PPP1R12C (protein phosphatase 1, regulatory subunit 12C) in Equus caballus [ENSECAP00000002816]

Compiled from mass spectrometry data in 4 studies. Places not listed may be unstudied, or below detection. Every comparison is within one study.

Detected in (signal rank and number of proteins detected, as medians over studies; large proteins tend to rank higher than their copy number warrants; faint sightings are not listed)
- left ventricle  rank 1700 of 4500 (1 study)
- right ventricle  rank 1800 of 4600 (1 study)
- right atrium  rank 1900 of 3900 (2 studies)
- left atrium  rank 1900 of 3100 (3 studies, 1300 to 2000)
- superficial digital flexor tendon  rank 3100 of 4600 (1 study)